Title: T-complex protein 1 subunit beta, putative (PBANKA_0405200), Plasmodium berghei

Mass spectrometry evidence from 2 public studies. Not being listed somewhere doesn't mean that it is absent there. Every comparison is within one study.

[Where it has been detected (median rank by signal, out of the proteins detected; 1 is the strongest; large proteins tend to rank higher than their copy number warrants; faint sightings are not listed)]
zygotes; rank 61 of 1200 (1 study)
salivary gland (Anopheles gambiae with Plasmodium berghei); rank 260 of 3000 (1 study)

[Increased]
salivary glands of adult female Anopheles gambiae mosquitoes | Plasmodium berghei infection vs uninfected | quantified only in P. berghei infected (n=3)